Title: Rattus norvegicus Adenosine 3'-phospho 5'-phosphosulfate transporter 1 (Slc35b2)

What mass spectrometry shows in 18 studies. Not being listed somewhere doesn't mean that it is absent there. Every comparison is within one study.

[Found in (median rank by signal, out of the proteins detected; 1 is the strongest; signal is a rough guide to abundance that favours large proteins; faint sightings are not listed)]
- Sertoli cells  no. 1200 of 4400 (1 study)
- submandibular gland  no. 1400 of 4700 (1 study)
- RCS cells  no. 1300 of 3400 (1 study)
- bone marrow mesenchymal stromal cells  no. 2000 of 7300 (1 study)
- biotube graft  no. 970 of 1600 (1 study)
- INS-1E cells  no. 2800 of 10000 (1 study)
- glomerulus  no. 2200 of 6200 (1 study)
- R28 cells  no. 1900 of 4200 (1 study)
- primitive heart tube  no. 3000 of 7100 (1 study)
- spermatocytes  no. 2400 of 4300 (1 study)
- kidney tubules  no. 2800 of 5900 (1 study)
- neurointermediate lobe of pituitary  no. 3300 of 7400 (2 studies, 3100 to 3500)
- heart primordium  no. 3400 of 7200 (1 study)
- astrocytes  no. 2500 of 3700 (1 study)
- atrial cardiomyocytes  no. 2900 of 4400 (1 study)
- kidney  no. 4100 of 7600 (2 studies, 3800 to 4400)
- cultured neuronal cells  no. 4100 of 6300 (1 study)
- heart  no. 4200 of 6500 (2 studies, 4000 to 4400)

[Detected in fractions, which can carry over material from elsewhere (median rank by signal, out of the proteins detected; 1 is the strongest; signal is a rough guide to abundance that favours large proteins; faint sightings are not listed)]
- INS-1E cells, membranes  no. 1300 of 9300 (1 study)
- INS-1E cells, nucleus  no. 2700 of 9300 (1 study)

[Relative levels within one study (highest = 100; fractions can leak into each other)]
- fractions of INS-1E cells: membranes 100, nucleus 37, whole 37, cytoplasm 7

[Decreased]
- membrane-enriched fraction of rat L6 myoblast cell line differentiated into myotubes | 3 days of differentiation vs undifferentiated myoblasts | 1.5× (n=3)
- membrane-enriched fraction of rat L6 myoblast cell line differentiated into myotubes | 7-day myotubes vs undifferentiated myoblasts | 1.8× (n=3)

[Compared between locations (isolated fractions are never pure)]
- Rattus norvegicus INS-1E cells | cytoplasm vs total lysate | 7.5× lower (n=3)
- Rattus norvegicus INS-1E cells | membrane fraction vs total lysate | 2.2× higher (n=3)